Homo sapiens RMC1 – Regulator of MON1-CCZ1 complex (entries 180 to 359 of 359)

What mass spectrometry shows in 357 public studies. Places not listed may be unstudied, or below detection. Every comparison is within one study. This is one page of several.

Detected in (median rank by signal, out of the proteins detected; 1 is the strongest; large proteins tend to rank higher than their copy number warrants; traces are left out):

THP-1 macrophages  no. 3700 of 6300 (2 studies, 3600 to 3800)
MIA PaCa-2 cells  no. 3900 of 6800 (5 studies, 2600 to 5400)
temporal cortex  no. 3400 of 5300 (1 study)
Huh7 cells (Homo sapiens with SARS coronavirus)  no. 3800 of 6500 (1 study)
A673 cells  no. 3700 of 6300 (1 study)
colorectal tumor  no. 4200 of 8000 (2 studies, 3800 to 4600)
T-REx-293 cells  no. 4400 of 8900 (1 study)
aortic endothelial cells  no. 4400 of 8600 (1 study)
KYSE-270 cells  no. 4300 of 8300 (1 study)
pleura  no. 3500 of 5500 (1 study)
mesenchymal stem cells  no. 4000 of 6900 (2 studies, 3100 to 4800)
BT-20 cells  no. 4300 of 8100 (1 study)
neurons  no. 3600 of 5800 (1 study)
Calu-3 cells (Homo sapiens with Severe acute respiratory syndrome coronavirus 2)  no. 4100 of 7500 (2 studies, 3400 to 4800)
BT-474 cells  no. 3800 of 6100 (3 studies, 2600 to 3800)
OE33 cells  no. 3600 of 5500 (1 study)
embryonic stem cells  no. 4300 of 8100 (4 studies, 2500 to 5700)
U2OS cells  no. 4100 of 7000 (6 studies, 2500 to 5600)
KM12SM cells  no. 4000 of 6700 (1 study)
jejunal mucosa  no. 3900 of 6400 (1 study)
HEK293 Flp-In cells  no. 4500 of 8400 (1 study)
melanoma  no. 4200 of 7400 (2 studies, 3600 to 4800)
HFFF2 cells  no. 4000 of 6700 (1 study)
ovarian tumor  no. 4600 of 8900 (1 study)
Huh7 cells (Homo sapiens with Severe acute respiratory syndrome coronavirus 2)  no. 4300 of 7600 (1 study)
germinal vesicle oocytes  no. 3800 of 6000 (1 study)
MEG-01 cells  no. 4200 of 7300 (2 studies, 3600 to 4800)
LP-1 cells  no. 4400 of 8100 (1 study)
liver endothelial cells  no. 4500 of 8400 (1 study)
iPSC-derived endothelial cells  no. 4000 of 6700 (1 study)
transplanted colon organoids  no. 4000 of 6700 (1 study)
cerebral cortex  no. 3700 of 5600 (3 studies, 3300 to 3800)
peripheral blood mononuclear cells  no. 3900 of 6300 (3 studies, 3000 to 4100)
iPSC-derived myoblasts  no. 3700 of 5700 (1 study)
293T cells (Homo sapiens with Severe acute respiratory syndrome coronavirus 2)  no. 4300 of 7600 (1 study)
293T cells  no. 4300 of 7600 (1 study)
OV81.2 cells  no. 4200 of 7200 (1 study)
breast tumor  no. 4100 of 6700 (1 study)
lung endothelial cells  no. 4600 of 8500 (1 study)
peripheral blood leukemia cells  no. 3800 of 5800 (1 study)
brain endothelial cells  no. 4600 of 8500 (1 study)
leukemic stem/progenitor cells  no. 4400 of 7800 (1 study)
A549 cells  no. 4300 of 7400 (13 studies, middle half 3500 to 4800)
double-positive cells  no. 3800 of 5800 (1 study)
NCI-H2030 cells  no. 4400 of 7900 (1 study)
OVCAR-3 cells  no. 4700 of 8700 (2 studies, 4600 to 4700)
MDA-MB-231 cells  no. 4600 of 8500 (6 studies, 2800 to 5300)
HEK293 cells  no. 4400 of 7700 (13 studies, middle half 3600 to 4800)
HepG2 cells  no. 4600 of 8200 (6 studies, 2900 to 5600)
CD34+ hematopoietic stem/progenitor cells  no. 4200 of 7000 (1 study)
H441 cells  no. 4400 of 7600 (1 study)
colon goblet cells  no. 4200 of 6800 (1 study)
kidney endothelial cells  no. 4700 of 8500 (1 study)
ARPE-19 cells  no. 4600 of 8300 (1 study)
TT cells  no. 4600 of 8100 (1 study)
HT-29 cells  no. 4900 of 9400 (2 studies, 4800 to 5100)
bone marrow plasma cells  no. 3900 of 5900 (1 study)
LPS141 cells  no. 4600 of 8200 (1 study)
SW620 cells  no. 4200 of 6800 (3 studies, 3400 to 4400)
Hs 578T cells  no. 3800 of 5500 (1 study)
Huh7 cells  no. 4400 of 7200 (6 studies, 2800 to 4700)
KM12L4a cells  no. 3900 of 5600 (1 study)
SNU-C5 cells (Homo sapiens with Escherichia coli)  no. 5000 of 9100 (1 study)
RCC4 cells  no. 4200 of 6300 (1 study)
adrenal gland  no. 4400 of 6900 (2 studies, 3800 to 4900)
granulosa cells  no. 4000 of 5700 (1 study)
EA.hy926 cells  no. 4700 of 7900 (2 studies, 4400 to 4900)
HCT116 cells  no. 4900 of 8500 (6 studies, 2100 to 5600)
colon organoids  no. 4600 of 7500 (1 study)
Ewing sarcoma cells  no. 4500 of 7300 (1 study)
induced pluripotent stem cells  no. 5200 of 9600 (3 studies, 2000 to 6200)
SW1990 cells  no. 4500 of 7000 (1 study)
articular chondrocytes  no. 4500 of 7200 (1 study)
endothelial colony forming cells  no. 4900 of 8300 (1 study)
placenta barrier model  no. 4500 of 7000 (1 study)
mobilized peripheral blood CD34+ cells  no. 4900 of 8300 (1 study)
foreskin fibroblasts  no. 4600 of 7200 (1 study)
SK-N-BE(2) cells  no. 4400 of 6800 (2 studies, 3700 to 5100)
DLD-1 cells  no. 5100 of 8900 (3 studies, 4500 to 5400)
CD8+ CAR-T cells  no. 4300 of 6400 (1 study)
MM.1S cells  no. 4500 of 7000 (3 studies, 2700 to 4600)
SNU-C5 cells  no. 4800 of 8000 (1 study)
OV231 cells  no. 4600 of 7200 (1 study)
enteroids  no. 4300 of 6300 (1 study)
HFFF-TERT fibroblasts  no. 4500 of 6900 (2 studies, 3500 to 5500)
Huh7 cells (Homo sapiens with MERS coronavirus)  no. 4500 of 6900 (1 study)
HFFF-TERT fibroblasts (Homo sapiens with Vaccinia virus)  no. 4500 of 6900 (2 studies, 3500 to 5600)
liver sinusoidal endothelial cells  no. 4500 of 6800 (1 study)
SaOS-2 cells  no. 4600 of 7000 (1 study)
OPM-2 cells  no. 5000 of 8100 (1 study)
K029A cells  no. 4500 of 6600 (1 study)
KBM-7 cells  no. 4800 of 7500 (1 study)
HT-1080 cells  no. 5100 of 8500 (2 studies, 4900 to 5400)
medulloblastoma  no. 5100 of 8200 (1 study)
pancreatic islets  no. 4700 of 6900 (1 study)
medulloblastoma tumor  no. 5100 of 8300 (1 study)
A2780 cells  no. 4900 of 7600 (2 studies, 4700 to 5200)
kidney tubulointerstitium  no. 4700 of 6800 (1 study)
pancreatic tumor  no. 5300 of 8200 (2 studies, 4800 to 5700)
renal proximal tubular epithelial cells  no. 5000 of 7500 (1 study)
cerebral organoids  no. 5100 of 7800 (1 study)
Merkel cell carcinoma xenograft tumor (Homo sapiens with Mus musculus)  no. 6000 of 11000 (1 study)
HMC3 cells  no. 5400 of 8200 (1 study)
JJN-3 cells  no. 5500 of 8400 (1 study)
prostate cancer cells  no. 6000 of 9600 (1 study)
embryoid bodies  no. 6300 of 9500 (1 study)
iPSC-derived cardiomyocytes  no. 6900 of 11000 (1 study)

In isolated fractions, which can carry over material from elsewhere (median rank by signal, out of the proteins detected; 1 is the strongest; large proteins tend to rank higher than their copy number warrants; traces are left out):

HEK293 cells, Sarkosyl-soluble fraction  no. 130 of 3300 (1 study)
HEK293T cells, lysosomes  no. 200 of 2700 (1 study)
K562 cells, lysosomes  no. 330 of 3700 (1 study)
K562 cells, lysosomal insoluble fraction  no. 770 of 3600 (1 study)
NB-EBC1 cells, plasma membrane  no. 1400 of 5000 (1 study)
A549 cells, late endosomes (Homo sapiens with Influenza A virus)  no. 1800 of 7200 (1 study)
fibroblasts, organelles  no. 1900 of 6700 (1 study)

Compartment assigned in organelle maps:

endoplasmic reticulum (UniProt gives lysosome and late endosome membrane)  A549 cells
lysosome  HEK293 cells
Golgi apparatus  CFBE41o- cells

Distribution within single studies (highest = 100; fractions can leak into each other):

HL-60 cells 100, ML-2 cells 86, OCI-AML5 cells 84, THP-1 cells 80, down to SD-1 cells 40
SK-MEL-1 cells 100, A375 cells 71, G-361 cells 67, SH-4 cells 54, down to SK-MEL-3 cells 50
Jurkat cells 100, K562 cells 92, BLM cells 75, SK-MEL-2 cells 73, down to LPS141 cells 39
PANC-1 cells 100, AsPC-1 cells 61, MIA PaCa-2 cells 30, SW1990 cells 22, down to Panc 10.05 cells 4
fractions of MDA-MB-231 cells: small extracellular vesicles 100, blebbisomes 34, motile vesicles 33, large extracellular vesicles 20

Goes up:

human 22Rv1 prostate cancer cells vs human RWPE-1 benign prostate epithelial cells; 22Rv1 prostate cancer cells vs benign RWPE-1 cells, both in MEM: 1.9× (n=3)
migrasomes purified from human 786-O renal carcinoma cells; ITM2B knockdown vs control: 1.5× (n=3)
colorectal cancer patient-derived organoid cells expanded in culture; interferon gamma (600 ng/ml, 48 h) vs DMSO vehicle control: 1.5× (n=3)
10-week cortical organoids differentiated from human induced pluripotent stem cells vs human induced pluripotent stem cells (UCLiOO017-A-1 line); cortical organoids (IDMA medium) vs undifferentiated iPSCs: 6.4× (n=3)
10-week cortical organoids differentiated from human induced pluripotent stem cells vs human induced pluripotent stem cells (UCLiOO017-A-1 line); cortical organoids (BrainPhys medium) vs undifferentiated iPSCs: 8× (n=3)
cultured human cells (FamB set); Torin plus ATR inhibitor vs Torin alone: 1.3× (n=4)
human neural stem cells differentiated in culture for 14 days vs human neural stem cells in culture; 14 days of differentiation (PBS) vs undifferentiated: 1.7× (n=3)
human HCC827 lung adenocarcinoma cells; gefitinib-resistant HCC827/GR vs parental HCC827: 1.6× (n=3)
human HCT116 colorectal cancer cells; BRG1 knockout after 8 months vs early time point: 1.4× (n=2)
human HEK293 wild-type cells; hypoxia (1% O2, 1 week) vs normoxia (21% O2): 2× (n=3)
proliferative early-passage human IMR90 lung fibroblasts; serum starvation (0.01% FBS, 1 day) vs complete medium: 1.5× (n=3)
human hiPSC-derived Ngn2-induced neurons vs human hiPSCs; Ngn2-induced neurons (18 days) vs hiPSCs: 13× (n=2)
H9 human embryonic stem cells differentiating into induced neurons by NGN2 induction; day 2 vs day 0 of neuronal differentiation: 1.6× (n=2)
H9 human embryonic stem cells differentiating into induced neurons by NGN2 induction; day 4 vs day 0 of neuronal differentiation: 1.8× (n=2)
H9 human embryonic stem cells differentiating into induced neurons by NGN2 induction; day 6 vs day 0 of neuronal differentiation: 1.9× (n=2)
H9 human embryonic stem cells differentiating into induced neurons by NGN2 induction; day 8 vs day 0 of neuronal differentiation: 2.2× (n=2); this study has 2 more such comparisons
human iPSC-derived cells carrying doxycycline-inducible NGN2, cultured feeder-free; day 7 of neuronal induction vs undifferentiated iPSCs: 4× (n=3)
human iPSC-derived cells carrying doxycycline-inducible NGN2, cultured feeder-free; day 14 of neuronal induction vs undifferentiated iPSCs: 4× (n=3)
human iPSC-derived endothelial cells vs human induced pluripotent stem cells; iPSC-derived endothelial cells (day 21) vs undifferentiated iPSCs: 3.2× (n=3)
human induced pluripotent stem cells differentiated into keratinocytes in culture; day 17 of differentiation vs day 0: 1.8× (n=5)
human KOLF2.1J iPSCs differentiated into neurons in culture; day 3 of neuronal differentiation vs undifferentiated iPSCs: 2.4× (n=5)
human KOLF2.1J iPSCs differentiated into neurons in culture; day 7 of neuronal differentiation vs undifferentiated iPSCs: 3.8× (n=5)
human KOLF2.1J iPSCs differentiated into neurons in culture; day 10 of neuronal differentiation vs undifferentiated iPSCs: 4.6× (n=5)
human KOLF2.1J iPSCs differentiated into neurons in culture; day 14 of neuronal differentiation vs undifferentiated iPSCs: 5.5× (n=5); this study has 2 more such comparisons
human LUHMES cells differentiated towards neurons in culture; day 15 of differentiation vs day 0, wild type: 1.6× (n=3)
Mel-167 circulating melanoma tumor cell line with doxycycline-inducible CTTN shRNA; doxycycline-induced CTTN knockdown vs uninduced: 1.9× (n=3)
human PaTu-8902 pancreatic cancer cells; 500 nM brequinar (7 days) vs DMSO: 1.7× (n=3)
human PaTu-8902 pancreatic cancer cells; 5 uM brequinar (7 days) vs DMSO: 2× (n=3)
human SH-SY5Y neuroblastoma cells; differentiated vs undifferentiated, wild type: 3× (n=3)
human SH-SY5Y neuroblastoma cells; differentiation for 10 days vs undifferentiated, wild type: 1.5× (n=3)
human SK-N-BE2 neuroblastoma cells; VZV infection (48 h) vs uninfected: 1.5× (n=12)
human SUM159 breast cancer cells; MZ1-resistant vs parental: 1.7× (n=4)
intact dorsal forebrain-enriched telencephalic organoids grown from human H9 embryonic stem cells; day 60 vs day 40: 1.3× (n=3)
PMA-differentiated human THP-1 macrophages vs human THP-1 cells; PMA-differentiated M0 macrophages vs undifferentiated THP-1 monocytes: 1.7× (n=3)
human naive pluripotent stem cells differentiated in 2D culture toward trophectoderm; 2% DMSO vs N2B27 medium without DMSO: 1.5×
human U251 glioblastoma cells under continuous temozolomide treatment; temozolomide for 6 days vs untreated: 1.8× (n=5)

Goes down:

primary B cells isolated from human peripheral blood and cultured; EBV infection (2 days) vs uninfected: 1.5× (n=3)
primary B cells isolated from human peripheral blood and cultured; EBV infection (4 days) vs uninfected: 1.8× (n=3)
primary B cells isolated from human peripheral blood and cultured; EBV infection (7 days) vs uninfected: 1.9× (n=3)
primary B cells isolated from human peripheral blood and cultured; EBV infection (28 days) vs uninfected: 1.9× (n=3)
lysosomes purified from human HEK293T cells; LYSET knockout vs wild type: 2.3× (n=3)
human induced pluripotent stem cells 201B7 vs human dermal fibroblasts HDF1388 in culture; iPSC 201B7 vs parental dermal fibroblasts: 2.3× (n=3)
lysosomes isolated by Lyso-IP from human K562 CRISPRi cells (total lysosomal extract); ATP6V1E1 knockdown vs non-targeting control: 1.5× (n=3)
human THP-1 cells; Semliki Forest virus infection vs mock: 2.1× (n=4)

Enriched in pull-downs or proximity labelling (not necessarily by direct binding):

streptavidin pull-downs of biotinylated proteins from human Flp-In T-REx 293 cells expressing TurboID fusions; TurboID-TMEM192 vs cytosolic TurboID-NES, both after starvation and replenishment: quantified only in TMEM192 replenished (n=3)
lysosome immunoprecipitations from human 293T cells expressing tagged TMEM192; TMEM192-3xHA vs TMEM192-2xFLAG IP, in parental cells: 15× (n=4)
lysosome immunoprecipitations from human 293T cells expressing tagged TMEM192; TMEM192-3xHA vs TMEM192-2xFLAG IP, in TECPR2 mutant cells: quantified only in MUT HA LysoIP (n=4)
streptavidin pull-downs of APEX2-biotinylated proteins from human HEK293T cells; lysosomal APEX2 (LAMP1) vs cytosolic APEX2 (NES): 2.6× (n=3)
streptavidin pull-downs of biotinylated proteins from human HEK293 T-REx cells expressing miniTurboID-V5; PRICKLE2 miniTurboID vs miniTurboID alone: 3.4× (n=5)
streptavidin pull-downs of biotinylated proteins from human HEK293 T-REx cells expressing miniTurboID-V5; PRICKLE3 miniTurboID vs miniTurboID alone: 3.5× (n=5)
streptavidin pull-downs from human cells with doxycycline-induced NRAS Q61R expression after 14 days of senescence induction; 673A-Ald probe pull-down vs DMSO no-probe control: quantified only in 673A-Ald probe (n=4)

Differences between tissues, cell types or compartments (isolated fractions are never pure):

Homo sapiens A549 cells; late vs early endosomes, infected without amphotericin B: 2.3× higher (n=3)
Homo sapiens; HUVECs vs iPSCs: 3.8× higher (n=3)
Homo sapiens; hiPS cells vs HEK293 cells, both carrying inducible KRAB-dCas9: 2× lower (n=3)
extracellular vesicles from human MDA-MB-231 breast cancer cells; MoVes vs small EVs: 2.8× lower (n=3)
human neural stem cells; nucleus vs whole cell input: 1.6× lower (n=4)
human neural stem cells; nucleus vs cytosol: 1.8× lower (n=4)

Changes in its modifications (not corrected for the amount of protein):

S329 phosphorylation (Q96DM3): human DLD-1 cells; 10% serum (10 min) vs untreated: 81× lower (n=4)